## Arabidopsis thaliana CP29A 29 kDa ribonucleoprotein, chloroplastic

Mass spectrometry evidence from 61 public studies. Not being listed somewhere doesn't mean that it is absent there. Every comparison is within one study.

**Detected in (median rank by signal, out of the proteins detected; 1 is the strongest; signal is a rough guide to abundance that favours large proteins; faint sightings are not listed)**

seedling (Arabidopsis thaliana with Actinacidiphila cocklensis) — rank 130 of 2400 (1 study)
seedling (Arabidopsis thaliana with Actinacidiphila bryophytorum) — rank 150 of 2400 (1 study)
rosette — rank 250 of 3100 (4 studies, 130 to 430)
leaf — rank 230 of 2600 (14 studies, middle half 180 to 940)
seedling — rank 300 of 3800 (20 studies, middle half 130 to 550)
shoot — rank 360 of 4100 (6 studies, 180 to 1200)
whole plant — rank 430 of 4600 (5 studies, 87 to 1400)
embryo — rank 560 of 1900 (1 study)
mature pollen — rank 930 of 3700 (1 study)
cultured cells — rank 2100 of 5100 (2 studies, 2000 to 2300)
leaf epidermis (Arabidopsis thaliana with Fusarium graminearum) — rank 2000 of 3600 (1 study)
leaf epidermis — rank 2100 of 3700 (1 study)
cell suspension culture — rank 2900 of 4800 (1 study)
root — rank 4300 of 6600 (3 studies, 2600 to 4400)

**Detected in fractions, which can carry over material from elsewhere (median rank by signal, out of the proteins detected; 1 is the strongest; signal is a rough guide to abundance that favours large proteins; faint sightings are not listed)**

seedling, heat-stable proteome — rank 45 of 650 (1 study)
hypocotyl, membranes — rank 73 of 910 (1 study)
chloroplasts — rank 230 of 3700 (1 study)
hypocotyl, cytosol — rank 180 of 1700 (1 study)
leaf, membranes — rank 390 of 2600 (1 study)
cotyledon, soluble fraction — rank 430 of 1800 (1 study)

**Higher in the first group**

combined high light and chilling stress (72 h) vs control conditions, in Col-0, in rosette leaves of Arabidopsis thaliana Col-0 plants: 1.8-fold (n=3)
48 h vs 26 h after imbibition, in seeds of Arabidopsis thaliana Col-0: 13-fold (n=3)
72 h vs 48 h after imbibition, in seeds of Arabidopsis thaliana Col-0: 2.1-fold (n=3)
imbibed (48 h) vs after-ripened seeds, monosomal fraction, in seeds of Arabidopsis thaliana accession Cvi-0: 9-fold (n=3)
clpc1 mutant vs wild type, in seedlings of Arabidopsis thaliana Col-0: 3.1-fold (n=3)
gun1-101 clpc1 double mutant (20 days) vs wild type (11 days), in seedlings of Arabidopsis thaliana Col-0: 2.2-fold (n=3)
24 h white light vs 0 h (etiolated), in whole seedlings of Arabidopsis thaliana Col-0 grown 3 days in the dark: 2.1-fold (n=3)
48 h white light vs 0 h (etiolated), in whole seedlings of Arabidopsis thaliana Col-0 grown 3 days in the dark: 2-fold (n=3)
72 h white light vs 0 h (etiolated), in whole seedlings of Arabidopsis thaliana Col-0 grown 3 days in the dark: 2-fold (n=3)
96 h white light vs 0 h (etiolated), in whole seedlings of Arabidopsis thaliana Col-0 grown 3 days in the dark: 1.8-fold (n=3)

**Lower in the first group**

simultaneous copper and iron deficiency vs control, in rosette leaves of hydroponically grown Arabidopsis thaliana Col-0 plants: 1.8-fold (n=4)
8 h high light vs normal light, in leaves of 5-week-old Arabidopsis thaliana Col-0 plants: 1.7-fold (n=4)
150 mM NaCl for 2 days vs untreated, in Col-0, in seedlings of Arabidopsis thaliana Col-0: 2.1-fold (n=3)
lincomycin vs untreated, in Col-0, in 6-day-old Arabidopsis thaliana Col-0 seedlings: 2.5-fold (n=3)
lincomycin vs untreated, in gun1-102 mutant, in 6-day-old Arabidopsis thaliana gun1-102 mutant seedlings: 3-fold (n=3)
carbon starvation vs control with carbon, in Arabidopsis thaliana Col-0 plants: 2.6-fold (n=4)
nitrogen starvation vs control with nitrogen, in Arabidopsis thaliana Col-0 plants: 18-fold (n=4)
carbon starvation vs control with carbon, in atg5 knockout, in Arabidopsis thaliana plants: 5.1-fold (n=4)
nitrogen starvation vs control with nitrogen, in atg5 knockout, in Arabidopsis thaliana plants: 32-fold (n=4); this study has 4 more such comparisons